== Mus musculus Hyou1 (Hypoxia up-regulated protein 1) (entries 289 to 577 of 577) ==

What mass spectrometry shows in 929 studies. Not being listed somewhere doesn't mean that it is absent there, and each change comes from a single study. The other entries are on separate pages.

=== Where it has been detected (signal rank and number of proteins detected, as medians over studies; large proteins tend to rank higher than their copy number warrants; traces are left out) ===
cortical GFP-negative cells  no. 780 of 3900 (2 studies, 600 to 960)
mammary xenograft tumor (Homo sapiens with Mus musculus)  no. 1100 of 8100 (1 study)
hippocampus  no. 820 of 4200 (44 studies, middle half 670 to 1100)
retina  no. 700 of 3100 (15 studies, middle half 540 to 1100)
cerebral cortex  no. 870 of 4500 (15 studies, middle half 520 to 1000)
cardiomyocytes  no. 980 of 5800 (2 studies, 670 to 1300)
aorta  no. 780 of 3600 (5 studies, 480 to 1100)
astrocytes  no. 1100 of 6800 (2 studies, 900 to 1300)
hypothalamus  no. 820 of 3900 (9 studies, middle half 720 to 1100)
synovial fluid  no. 580 of 2000 (1 study)
cerebral microvessels  no. 640 of 2300 (1 study)
subcutaneous adipose tissue  no. 1100 of 6200 (2 studies, 830 to 1300)
frontal cortex  no. 990 of 5400 (2 studies, 930 to 1100)
J774A.1 cells (Mus musculus with Mycobacterium smegmatis)  no. 290 of 430 (1 study)
middle cerebral artery  no. 450 of 1100 (1 study)
sciatic nerve  no. 1100 of 6400 (5 studies, 200 to 1500)
kidney (Mus musculus with Mouse kidney parvovirus)  no. 640 of 2100 (1 study)
hepatocellular carcinoma tumor  no. 460 of 1100 (1 study)
induced regulatory T cells  no. 870 of 3800 (1 study)
CT26 cells  no. 650 of 2100 (1 study)
morula  no. 940 of 4300 (2 studies, 390 to 1500)
aortic root  no. 710 of 2400 (1 study)
intestinal dendritic cells  no. 350 of 580 (1 study)
spleen T cells  no. 840 of 3300 (1 study)
paw skin  no. 1200 of 6900 (2 studies, 1000 to 1500)
spinal cord  no. 860 of 3300 (6 studies, 530 to 1700)
olfactory bulb  no. 940 of 3600 (3 studies, 520 to 1200)
brainstem  no. 1100 of 5000 (2 studies, 830 to 1400)
skin  no. 810 of 2600 (4 studies, 480 to 1200)
Pfa1 embryonic fibroblasts  no. 700 of 1900 (1 study)
cornea  no. 540 of 1100 (1 study)
cerebellum  no. 960 of 3500 (12 studies, middle half 830 to 1100)
cone photoreceptors  no. 540 of 1100 (1 study)
mammary tumor cells  no. 860 of 2800 (2 studies, 380 to 1300)
small mesenteric artery  no. 570 of 1100 (1 study)
reticulocytes  no. 780 of 2000 (1 study)
heart infarct border zone  no. 960 of 2900 (1 study)
motor cortex  no. 810 of 2100 (1 study)
superior mesenteric artery  no. 880 of 2400 (1 study)
bone marrow stromal cells  no. 510 of 800 (1 study)
nucleus pulposus  no. 1200 of 4300 (1 study)
back skin dermis  no. 820 of 1900 (1 study)
3T3-L1 adipocytes  no. 1000 of 3000 (1 study)
blood plasma  no. 620 of 1100 (3 studies, 500 to 750)
medial forebrain bundle  no. 730 of 1500 (1 study)
splenic CD4+ T cells  no. 790 of 1700 (1 study)
saliva  no. 1000 of 2700 (1 study)
ventral mesencephalon  no. 740 of 1500 (1 study)
tendon  no. 1000 of 3000 (2 studies, 870 to 1200)
skeletal muscle fibers  no. 790 of 1700 (2 studies, 740 to 840)
caudate putamen  no. 760 of 1500 (1 study)
Hepa 1-6 cells  no. 1500 of 6100 (2 studies, 1100 to 2000)
blood serum  no. 610 of 950 (2 studies, 530 to 690)
right ventricle  no. 1400 of 4900 (3 studies, 940 to 2000)
heart  no. 1300 of 3800 (32 studies, middle half 950 to 1600)
left ventricle  no. 1400 of 4800 (5 studies, 1000 to 2100)
RIL-175 cells  no. 910 of 1900 (1 study)
ear dermis  no. 960 of 2000 (1 study)
kidney cortex  no. 910 of 1700 (2 studies, 750 to 1100)
dentate gyrus  no. 1400 of 3800 (2 studies, 1300 to 1400)
muscle-tendon junction  no. 1300 of 3400 (1 study)
midbrain  no. 1700 of 5100 (1 study)
tibialis anterior muscle  no. 1300 of 3000 (1 study)
cerebrospinal fluid  no. 1000 of 1900 (3 studies, 960 to 1100)
quadriceps muscle  no. 1300 of 3100 (3 studies, 1000 to 1800)
gastrocnemius muscle  no. 1500 of 3800 (4 studies, 1200 to 1800)
skeletal muscle  no. 1400 of 3300 (13 studies, middle half 1100 to 1400)
nucleus accumbens  no. 1100 of 1900 (3 studies, 830 to 1200)
soleus muscle  no. 2000 of 4800 (5 studies, 720 to 2100)
pancreatic ductal adenocarcinoma xenograft (Homo sapiens with Mus musculus)  no. 1900 of 2800 (1 study)
hippocampal graft (Homo sapiens with Mus musculus)  no. 4100 of 7600 (1 study)

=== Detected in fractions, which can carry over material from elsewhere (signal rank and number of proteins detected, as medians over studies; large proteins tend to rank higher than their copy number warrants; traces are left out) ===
placenta, extracellular vesicles  no. 18 of 1200 (1 study)
mesothelial cells, membranes  no. 45 of 6000 (1 study)
pancreas, peptide fraction (molecular weight cut-off filtrate)  no. 17 of 510 (1 study)
embryonic fibroblasts, membranes  no. 50 of 3700 (1 study)
primary myoblasts, cytoplasm  no. 70 of 3800 (1 study)
splenic dendritic cells, intracellular compartment  no. 45 of 1500 (1 study)
embryonic stem cells, cell surface  no. 45 of 1000 (1 study)
liver, post-nuclear supernatant  no. 90 of 3800 (1 study)
pancreas, soluble fraction  no. 94 of 4000 (1 study)
primary hepatocytes, insoluble fraction  no. 72 of 2200 (1 study)
testis, 80S ribosomes  no. 66 of 1400 (1 study)
bone marrow, membranes  no. 180 of 8500 (1 study)
hepatic stellate cells, membranes  no. 130 of 3900 (1 study)
J774 macrophages, light membranes  no. 120 of 3100 (1 study)
M1 myeloid leukemia cells, cell surface  no. 66 of 800 (1 study)
small intestinal epithelial cells, membranes  no. 190 of 6400 (1 study)
embryonic stem cells, nucleus  no. 190 of 4200 (1 study)
RAW264.7 cells, extracellular vesicles  no. 88 of 930 (1 study)
liver, cytoplasm  no. 250 of 6600 (1 study)
brain, membranes  no. 200 of 3900 (3 studies, 140 to 720)
cancer-associated fibroblasts, culture medium  no. 190 of 3400 (1 study)
intestinal organoids, mitochondria  no. 170 of 2700 (1 study)
bone marrow-derived dendritic cells, phagosomes  no. 160 of 2300 (1 study)
primary hepatocytes, culture medium  no. 200 of 2900 (1 study)
embryonic fibroblasts, cell surface  no. 130 of 970 (2 studies, 73 to 180)
kidney, integral membranes  no. 180 of 1700 (1 study)
Melan-a cells, culture medium  no. 130 of 850 (1 study)
bone marrow-derived macrophages, phagosomes  no. 210 of 2100 (1 study)
SCLC cells, extracellular vesicles  no. 230 of 2300 (1 study)
dental epithelium, cytoplasm  no. 140 of 790 (1 study)
TKE2 cells, extracellular vesicles  no. 160 of 1200 (1 study)
blood serum, depleted of abundant proteins  no. 200 of 1700 (2 studies, 180 to 220)
brown adipose tissue, mitochondria  no. 270 of 2700 (2 studies, 260 to 280)
MH-S cells, extracellular vesicles  no. 350 of 4300 (1 study)
embryonic stem cells, cytosol  no. 310 of 3300 (1 study)
Neuro-2a cells, soluble fraction  no. 190 of 1300 (1 study)
kidney, extracted fraction  no. 260 of 2300 (1 study)
C2C12 cells, cytoplasm  no. 480 of 6900 (1 study)
MIN6 cells, extracellular vesicles  no. 190 of 1100 (1 study)
Tm1 cells, culture medium  no. 180 of 940 (1 study)
liver, mitochondria  no. 260 of 2000 (7 studies, 100 to 320)
lung, extracellular vesicles  no. 320 of 2600 (1 study)
brain, synaptic vesicles  no. 360 of 3100 (1 study)
Renca cells, extracellular vesicles  no. 190 of 840 (1 study)
iKras PDAC cells, RNA-bound proteins (OOPS interface)  no. 300 of 2200 (1 study)
hepatic stellate cells, cytosol  no. 370 of 3100 (1 study)
8661 pancreatic cancer cells, culture medium  no. 340 of 2600 (1 study)
gastrocnemius muscle, soluble fraction  no. 440 of 4300 (1 study)
liver, extracellular matrix  no. 360 of 2800 (1 study)
adipocytes, extracellular vesicles  no. 290 of 1800 (1 study)
GT1-7 cells, mitochondria  no. 410 of 3400 (1 study)
GT1-7 cells, light organelle pellet  no. 420 of 3500 (1 study)
brain, extracellular vesicles  no. 300 of 1700 (4 studies, 120 to 460)
cerebral cortex, synaptosomes  no. 580 of 6400 (2 studies, 230 to 930)
dental epithelium, nucleus  no. 330 of 2000 (1 study)
brain, nucleus  no. 410 of 3100 (1 study)
lung, soluble fraction  no. 340 of 1900 (1 study)
hippocampus, FACS-sorted mossy fiber synaptosomes  no. 380 of 2400 (1 study)
frontal cortex, synaptosomes  no. 450 of 3000 (1 study)
brain endothelial cells, culture medium  no. 380 of 2000 (1 study)
cerebral cortex, synaptoneurosomes  no. 630 of 5500 (2 studies, 600 to 660)
liver, extracellular vesicles  no. 320 of 1400 (1 study)
brain microvessels, microvascular fragments  no. 830 of 9100 (1 study)
small intestinal epithelial cells, cytosol  no. 620 of 4900 (1 study)
reprogrammed hepatocytes, culture medium  no. 360 of 1700 (1 study)
liver, nucleus  no. 460 of 2800 (1 study)
RAW264.7 cells, phagosomes  no. 470 of 2800 (1 study)
kidney tubular epithelial cells, mitochondria  no. 330 of 1400 (1 study)
brain, synaptoneurosomes  no. 590 of 4300 (1 study)
9091 pancreatic cancer cells, culture medium  no. 470 of 2700 (1 study)
Engelbreth-Holm-Swarm sarcoma, extracellular matrix  no. 370 of 1600 (1 study)
mesothelial cells, cytosol  no. 600 of 4200 (1 study)
retina, membranes  no. 600 of 4200 (1 study)
heart, decellularized extracellular matrix  no. 490 of 2600 (1 study)
bone marrow c-Kit+ cells, culture medium  no. 310 of 1000 (1 study)
lung, insoluble fraction  no. 440 of 2000 (1 study)
heart, membranes  no. 690 of 4900 (1 study)
retina outer nuclear layer, outer nuclear layer  no. 570 of 3200 (1 study)
hippocampus, synaptosomes  no. 570 of 3100 (5 studies, 250 to 820)
pancreatic cancer cells, culture medium  no. 560 of 2800 (1 study)
cerebral cortex, cytosol  no. 970 of 8200 (1 study)
liver, membranes  no. 640 of 3500 (1 study)
cortical neuron soma, soma  no. 830 of 5800 (1 study)
hippocampus, synaptic membranes  no. 600 of 2900 (1 study)
forebrain, integral membranes  no. 490 of 1900 (1 study)
astrocytes, culture medium  no. 650 of 3400 (1 study)
inferior colliculus, synaptosome-enriched P2 fraction  no. 780 of 4700 (1 study)
gonadal white adipocytes, culture medium  no. 950 of 6900 (1 study)
brown adipocytes, mitochondria  no. 660 of 3200 (1 study)
MC38 cells, culture medium  no. 490 of 1800 (1 study)
heart left ventricle, soluble fraction  no. 730 of 3800 (1 study)
prefrontal cortex, synaptic membranes  no. 660 of 3100 (1 study)
retina photoreceptor segments, photoreceptor segments  no. 670 of 3000 (1 study)
brain, synaptosomes  no. 530 of 1800 (1 study)
brain, mitochondria  no. 630 of 2400 (3 studies, 460 to 760)
hippocampus, cytosol  no. 1200 of 7800 (1 study)
T-cell blasts, exosomes  no. 780 of 3100 (1 study)
lung, nuclear extract  no. 1200 of 7400 (1 study)
striatum, synaptosomes  no. 1300 of 7800 (1 study)
brain and spinal cord, myelin  no. 980 of 4400 (1 study)
stem cells, chromatin  no. 990 of 4300 (1 study)
liver, nuclear extract  no. 1200 of 6500 (1 study)
kidney, nuclear extract  no. 1300 of 7200 (1 study)
skeletal muscle, soluble fraction  no. 890 of 3100 (1 study)
T-cell blasts, T-cell immunological synaptosomes  no. 930 of 3300 (1 study)
epiblast stem cells, chromatin  no. 1100 of 4000 (1 study)
C2C12 cells, nucleus  no. 1400 of 5800 (1 study)
bone marrow neutrophils, neutrophil extracellular traps (Mus musculus with SFTS virus)  no. 1200 of 4200 (1 study)
pluripotent stem cells, chromatin  no. 1600 of 5600 (1 study)
bone marrow, cytoplasm  no. 2000 of 8000 (1 study)

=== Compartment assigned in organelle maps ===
endoplasmic reticulum  cortical neurons, primary neurons
endoplasmic reticulum and golgi apparatus  E14TG2a cells

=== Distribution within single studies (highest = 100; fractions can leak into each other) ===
germinal vesicle oocytes 100, 1-cell embryo 100, metaphase II oocytes 97, 2-cell embryo 61, down to morula 2
podocytes 100, mesangial cells 54, glomerular endothelial cells 37
lung 100, skeletal muscle 87, heart 46, liver 39, down to telencephalon 24
liver 100, kidney 33, brain 29
intestinal crypt (Paneth cell-enriched) 100, intestinal smooth muscle 43, intestinal villus 31
lung 100, kidney 51, spleen 49, thymus 45
late 1-cell embryo 100, MII oocytes 98, late 2-cell embryo 84, 4-cell embryo 75, down to morula 25
cultured microglia 100, BV-2 cells 77, microglia 38
liver 100, kidney 41, brain 32
liver 100, large intestine 50, stomach 48, bone marrow 42, down to heart 15
dorsal root ganglion 100, dorsal spinal cord 46, sciatic nerve 41, paw skin 38
fractions of neural stem cells: nucleus 100, whole 89, cytosol 37
fractions of 4T1 cells: motile vesicles 100, blebbisomes 34, 2800 g pellet 20, large extracellular vesicles 13, down to small extracellular vesicles 7

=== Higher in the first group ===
aorta of Ldlr-deficient mice | high-fat diet vs regular chow diet, 6 months | 1.9-fold (n=4)
primary B cells from mouse lymph nodes, activated in culture | LPS + IL-4 stimulation vs naive | 2.8-fold (n=3)
primary B cells from mouse lymph nodes | activated vs naive | 2-fold (n=3)
CD19+ B cells sorted from lymph nodes of adult C57BL/6 mice | LPS and IL-4 (24 h) vs naive | 2.1-fold (n=3)
splenic CD23+ B cells from mice, purified and stimulated in vitro | TLR9 ligand added vs none, in wild-type B cells stimulated with anti-IgM and anti-CD40 | 1.5-fold (n=4)
splenic CD23+ B cells from mice, purified and stimulated in vitro | TLR9 ligand added vs none, in Rock1 knockout B cells stimulated with anti-IgM and anti-CD40 | 1.5-fold (n=4)
B cells purified from lymph nodes of adult C57BL/6 mice | anti-CD40 + IL-4 (40 h) vs naive | 1.8-fold (n=3)
B cells purified from lymph nodes of adult C57BL/6 mice | anti-IgM + anti-CD40 + IL-4 (40 h) vs naive | 1.7-fold (n=3)
B cells purified from lymph nodes of adult C57BL/6 mice | anti-IgM + IL-4 (40 h) vs naive | 1.6-fold (n=3)
blood plasma of haptoglobin-knockout mice | 5 days after Trypanosoma brucei brucei infection vs before infection, in haptoglobin-knockout mice | 4.2-fold (n=4)
cytoplasmic fraction of bone marrow cells from INR leukemic mice co-cultured with bone marrow endothelial cells | Compound 27 Elovl1 inhibitor (5 days) vs vehicle | 1.5-fold (n=3)
brown adipose tissue of mice | Emc3 knockout vs floxed control | 1.8-fold (n=3)
conditioned serum-free medium of differentiated C2C12 myotubes | AICAR (0.5 mM, 6 h) vs untreated | 2.7-fold (n=5)
primary CD4+ T cells from mice transduced with an empty vector | CD3/CD28 activation for 24 h vs non-stimulated, empty vector | 2.1-fold (n=4)
primary CD4+ T cells from mice transduced with an empty vector | CD3/CD28 activation for 48 h vs non-stimulated, empty vector | 2.6-fold (n=4)
EpCAM+ colonic epithelial cells sorted from distal colon of C57BL/6 mice | wild-type C. rodentium-attached cells (6 dpi) vs uninfected | 1.6-fold (n=3)
EpCAM+ colonic epithelial cells sorted from distal colon of C57BL/6 mice | CRM12 C. rodentium-attached cells (6 dpi) vs uninfected | 1.6-fold (n=3)
mouse embryonic fibroblasts and early iPSC colonies during reprogramming with Yamanaka factors | CYLD-deficient vs wild-type, day 3 of reprogramming | 1.7-fold (n=3)
mouse embryonic fibroblasts and early iPSC colonies during reprogramming with Yamanaka factors | CYLD-deficient vs wild-type, day 4 of reprogramming | 1.7-fold (n=3)
conditioned Opti-MEM medium (secretome) of doxycycline-induced Cas9 mouse embryonic fibroblasts | Dmxl1 and Dmxl2 double knockout vs control sgRNA | 4.3-fold (n=5)
epididymal visceral white adipose tissue of mice | 8 weeks high-fat diet vs 8 weeks regular chow | 2-fold (n=5)
epididymal visceral white adipose tissue of mice | 4 weeks high-fat diet then 4 weeks chow vs 8 weeks regular chow | 1.7-fold (n=5)
heart tissue of mice | heterozygous Chchd10 mutant knock-in vs wild type | 1.5-fold (n=4)
intestinal epithelial cells isolated from the colon of mice | wild-type Citrobacter rodentium infection vs uninfected | 1.3-fold (n=2)
Slc33a1 knockout KPK mouse lung cancer cells | Slc33a1 knockout with empty vector vs Slc33a1 cDNA add-back | 1.8-fold (n=3)
mitochondria isolated from liver of adult C3H/HeJ mice | DEN-induced tumor vs saline-treated liver | 2.3-fold (n=8)
mitochondria isolated from liver of adult C3H/HeJ mice | DEN-induced tumor vs nontumor tissue of DEN-treated mice | 2.1-fold (n=9)
liver of mice | HPRT1 DsiRNA lipid nanoparticles vs no lipid nanoparticles, wild type | 1.6-fold (n=3)
cultured primary mouse mast cells | IL-4 and IL-33 vs untreated | 1.6-fold (n=4)
cultured primary mouse mast cells | IgE, IL-4 and IL-33 vs untreated | 1.9-fold (n=4)
matrix vesicles isolated from extracellular matrix of MC3T3-E1 mouse osteoblast cultures | day 21 vs day 7 of osteogenic differentiation | 1.9-fold (n=3)
naive CD4+ T cells purified from spleens of mice | 24 h activation with anti-CD3/CD28 vs resting, young mice | 1.7-fold (n=3)
oocytes isolated from mouse ovaries | postnatal day 15 vs day 10 | 1.8-fold (n=6)
islets of Langerhans from young adult mice | beta-cell Atg7 knockout vs littermate control | 1.7-fold (n=3)
primary hepatocytes isolated from liver of adult male C57BL/6NTac mice and 2D-cultured vs liver of adult male C57BL/6NTac mice | 24 h 2D culture of primary hepatocytes vs whole liver | 2.5-fold (n=8)
sorted blood reticulocytes of mice | Maea conditional knockout (Vav1-Cre) vs wild type | 1.3-fold (n=2)
right ventricle of mice | Pkp2 conditional knockout vs control | 1.3-fold (n=5)
flow-sorted splenic CD4+ T cells from Plasmodium chabaudi-infected mice at day 6 of infection | activated (CD11a-positive) vs control (CD11a-negative) CD4+ T cells, in wild-type mice | 1.5-fold (n=3)
flow-sorted splenic CD4+ T cells from Plasmodium chabaudi-infected mice at day 6 of infection | activated (CD11a-positive) vs control (CD11a-negative) CD4+ T cells, in P2rx7 knockout mice | 2-fold (n=3)
tear fluid of C57BL/6 mice | female vs male, in aged mice | 1.9-fold (n=9)
triceps muscle of mice | exercise training vs sedentary | 2.2-fold (n=5)

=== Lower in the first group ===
mouse oocytes and preimplantation embryos | 8-cell embryo vs 4-cell embryo | 2.2-fold (n=3)
secreted proteins in concentrated culture supernatant of mouse 9091 pancreatic cancer cells | trametinib plus nintedanib (3 days) vs untreated | 4.3-fold (n=3)
secreted proteins in concentrated culture supernatant of mouse 9091 pancreatic cancer cells | trametinib plus nintedanib (7 days) vs untreated | 2.9-fold (n=3)
adipocyte-derived extracellular vesicles from epididymal white adipose tissue of male C57BL/6J mice, isolated by size-exclusion chromatography | obese vs lean mice, SEC-isolated AdEVs | 2.1-fold (n=4)
primary B cells from mouse lymph nodes | MYCi361 vs untreated, both activated | 1.8-fold (n=3)
blastocysts from C57BL/6J female x PWK/PhJ male mice, cultured in vitro from 8-cell embryos vs full-grown oocytes of C57BL/6J female mice | blastocyst vs full-grown oocyte | 7.2-fold (n=2)
liver of female Lal-/- (lysosomal acid lipase-deficient) mice | lanifibranor (30 mg/kg, 21 days) vs vehicle | 1.5-fold (n=4)
liver of mice | liver-specific Lonp1 knockout vs wild type | 1.9-fold (n=3)
quiescent primary lung fibroblasts from mice, grown to confluence in culture | 450 mOsm/l medium vs 350 mOsm/l control, both at 37 °C | 1.5-fold (n=2)
quiescent primary lung fibroblasts from mice, grown to confluence in culture | 32 °C vs 37 °C, both in 350 mOsm/l medium | 2.2-fold (n=2)
SILAC heavy-labelled mouse MIN6 insulinoma cells | lean-mouse adipocyte EVs (ultracentrifugation) vs vehicle | 1.6-fold (n=4)
SILAC heavy-labelled mouse MIN6 insulinoma cells | obese-mouse adipocyte EVs (ultracentrifugation) vs vehicle | 1.6-fold (n=4)
oocyte-like cells (mini-oocytes) induced in culture from mouse embryonic stem cells vs fully grown oocytes collected from ovaries of mice | 4F mini-oocytes (day 21) vs in vivo fully grown oocytes | 1.9-fold (n=3)
oocyte-like cells (mini-oocytes) induced in culture from mouse embryonic stem cells vs fully grown oocytes collected from ovaries of mice | 8F mini-oocytes (day 21) vs in vivo fully grown oocytes | 1.7-fold (n=3)
mouse oocytes and pre-implantation embryos, zona pellucida removed | morula vs 8-cell embryo | 6.1-fold (n=2)
prostate tissue of mice | hormone pellet (8 weeks) vs untreated | 1.6-fold (n=7)
microvesicles isolated from culture medium of mouse RAW 264.7 macrophages | Mycobacterium abscessus infection vs uninfected | 1.9-fold (n=3)
testis of 11-month-old male mice | human aromatase overexpression (AROM+) vs wild type | 1.6-fold (n=3)
testis of six-week-old male C57 mice | NHWD870 (4 mg/kg, 3 weeks) vs untreated | 1.4-fold (n=3)

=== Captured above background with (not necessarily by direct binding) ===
affinity pull-downs from cultured mouse cells | wild-type bait pull-down vs control pull-down | 11-fold (n=3)
affinity pull-downs from cultured mouse cells | TUBA4A pull-down vs GFP alone | quantified only in TUBA4A bait (n=8)
TurboID streptavidin pull-downs from mouse embryonic fibroblast cells | TurboID pull-down vs general negative control | 2.3-fold (n=5)
streptavidin pull-downs from mouse embryonic stem cells stably expressing BirA* fusion proteins | BirA*-LSD1 pull-down vs BirA*-NLS, before retinoic acid | 2.6-fold (n=4)
streptavidin pull-downs from mouse MuTuDC dendritic cells expressing TurboID-IRAP | biotin added vs no biotin, after yeast cell uptake | 7.2-fold (n=4)

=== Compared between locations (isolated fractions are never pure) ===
extracellular vesicles from mouse 4T1 breast cancer cells | MoVes vs small EVs | 17-fold higher (n=3)
extracellular vesicles from mouse 4T1 breast cancer cells | MoVes vs large EVs | 6.5-fold higher (n=3)
Mus musculus brain | pericentric heterochromatin vs whole nuclei, brain | 70-fold lower (n=3)
Mus musculus | isolated brain endothelial cells vs full brain tissue | 1.8-fold higher (n=4)
Mus musculus synaptic membranes | cerebellum vs hippocampus, males | 1.6-fold lower (n=4)
Mus musculus | tuft cells vs secretory progenitors and deep crypt secretory cells | 4.9-fold lower (n=3)
Mus musculus | cTECs vs mTECs | 1.5-fold lower (n=3)
Mus musculus | distal vs proximal colon epithelium | 1.7-fold lower (n=4)
Mus musculus | dorsal spinal cord vs dorsal root ganglia | 2.1-fold lower (n=6)
laser-capture microdissected regions of mouse small intestine | crypt region (Paneth cell-enriched) vs villi | 2.7-fold higher (n=3)
laser-capture microdissected regions of mouse small intestine | crypt region (Paneth cell-enriched) vs smooth muscle | 2.4-fold higher (n=3)
Mus musculus | abscess vs cortex, 4 days post infection | 3.4-fold higher (n=3)
Mus musculus | Lgr5-high cells vs Lgr5-low cells | 1.7-fold lower (n=12)
Mus musculus | liver vs brain | 3.5-fold higher (n=2)
Mus musculus | liver vs brain | 3.1-fold higher (n=2)
Mus musculus | lung vs kidney | 1.7-fold higher (n=3)
Mus musculus nuclear extract | lung vs liver, ZT7 | 1.5-fold higher (n=3)
mouse neural stem cells | nucleus vs cytosol | 2.4-fold higher (n=4)
Mus musculus | pDC vs cDC2 | 2-fold higher (n=4)
Mus musculus | podocytes vs endothelial cells | 2.6-fold higher (n=5)
Mus musculus T-cell blasts | TIS vs parental cell lysate | 8.8-fold lower (n=3)
Mus musculus T-cell blasts | TIS vs parental cell lysate | 1.9-fold lower (n=3)
Mus musculus T-cell blasts | exosomes vs parental cell lysate | 2.7-fold lower (n=3)

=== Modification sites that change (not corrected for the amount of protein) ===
S567 phosphorylation (Q9JKR6): quiescent primary lung fibroblasts from mice, grown to confluence in culture | 32 °C vs 37 °C, both in 350 mOsm/l medium | 1.4-fold lower (n=2)
S634 O-GalNAc glycosylation (Q9JKR6): submandibular gland of six-month-old female mice | Galnt3 knockout vs wild type | 2.9-fold lower (n=2)
T580 O-GalNAc glycosylation (Q9JKR6): submandibular gland of six-month-old male mice | Galnt3 knockout vs wild type | 1.4-fold higher (n=2)
T964 O-GalNAc glycosylation (Q9JKR6): submandibular gland of six-month-old female mice | Galnt3 knockout vs wild type | 1.7-fold lower (n=2)
T964 O-GalNAc glycosylation (Q9JKR6): submandibular gland of six-month-old male mice | Galnt3 knockout vs wild type | 1.5-fold higher (n=2)